**Clustered mitochondria protein (FMT), Arabidopsis thaliana**

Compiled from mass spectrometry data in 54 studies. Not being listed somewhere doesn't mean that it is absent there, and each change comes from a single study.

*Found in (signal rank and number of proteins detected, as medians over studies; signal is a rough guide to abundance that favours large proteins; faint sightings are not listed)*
cell suspension culture  #260 of 4800 (1 study)
embryo  #300 of 1900 (1 study)
mature pollen  #500 of 3700 (1 study)
leaf epidermis  #740 of 3700 (1 study)
seedling  #970 of 4500 (16 studies, middle half 770 to 1400)
leaf epidermis (Arabidopsis thaliana with Fusarium graminearum)  #870 of 3600 (1 study)
cultured cells  #860 of 3500 (3 studies, 340 to 1200)
whole plant  #1100 of 4500 (4 studies, 540 to 2100)
root  #1400 of 5700 (6 studies, 870 to 1900)
shoot  #1600 of 4400 (5 studies, 850 to 3100)
leaf  #1400 of 3100 (7 studies, 820 to 2000)
seed  #2400 of 7800 (1 study)
rosette  #1500 of 3100 (4 studies, 360 to 2300)

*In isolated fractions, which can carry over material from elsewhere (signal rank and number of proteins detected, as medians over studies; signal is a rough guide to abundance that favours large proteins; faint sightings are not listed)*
cultured cells, clathrin-coated vesicles  #250 of 3400 (1 study)
cell suspension culture, soluble fraction  #350 of 6000 (1 study)
root, plasma membrane  #970 of 4800 (1 study)
inflorescence, nuclei-enriched extract  #820 of 3200 (1 study)

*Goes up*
leaves of Arabidopsis thaliana | amiNAA10 knockdown vs wild type | 1.7x (n=3)
seeds of Arabidopsis thaliana accession Cvi-0 | imbibed (48 h) vs after-ripened seeds, monosomal fraction | 1.7x (n=3)
shoots of Arabidopsis thaliana seedlings | 48 h phosphate resupply vs continued phosphate starvation | 1.7x (n=4)

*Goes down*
Arabidopsis thaliana Col-0 plants | carbon starvation vs control with carbon | 1.8x (n=4)
Arabidopsis thaliana Col-0 plants | nitrogen starvation vs control with nitrogen | 3x (n=4)
Arabidopsis thaliana plants | carbon starvation vs control with carbon, in atg5 knockout | 2.7x (n=4)
Arabidopsis thaliana plants | nitrogen starvation vs control with nitrogen, in atg5 knockout | 3.7x (n=4); this study has 4 more such comparisons

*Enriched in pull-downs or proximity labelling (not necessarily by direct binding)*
anti-HA immunoprecipitates from Arabidopsis thaliana seedlings | 3HA-FBW2 pull-down vs Col-0 control | 5.7x (n=4)
anti-HA immunoprecipitates from Arabidopsis thaliana seedlings | 3HA-FBW2 pull-down in ago1-27 mutant vs Col-0 control | 5.2x (n=4)
immunoprecipitates from mitochondria-enriched fractions of Arabidopsis thaliana seedlings | RPL18 pull-down vs Col-0 control | quantified only in RPL18 IP (n=2)
streptavidin pull-downs of biotinylated proteins from Arabidopsis thaliana seedlings | Turbo-FMT pull-down vs Turbo-YFP pull-down | 33x (n=2)
anti-GFP pull-downs from Arabidopsis thaliana plants | FMT-GFP pull-down vs MS2-GFP control | quantified only in FMT-GFP (n=3)
anti-GFP pull-downs from Arabidopsis thaliana plants | GFP-FMT pull-down vs MS2-GFP control | quantified only in GFP-FMT (n=3)

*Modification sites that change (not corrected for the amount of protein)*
K701 ubiquitination (K-ε-GG) (F4J5S1): 10-day-old Arabidopsis thaliana seedlings | dexamethasone (10 µM, 6 h, VND7 induction) vs mock, in VND7-VP16-GR line | 1.8x lower (n=4)